# Aedes aegypti 5567391 – Uncharacterized protein

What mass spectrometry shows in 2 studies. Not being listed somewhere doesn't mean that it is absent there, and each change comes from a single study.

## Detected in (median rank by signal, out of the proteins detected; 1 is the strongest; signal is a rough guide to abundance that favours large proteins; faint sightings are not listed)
- Aag-2 cells (Aedes aegypti with Chikungunya virus) — #760 of 1300 (1 study)
- Aag-2 cells — #850 of 1400 (1 study)
- midgut — #1700 of 2900 (1 study)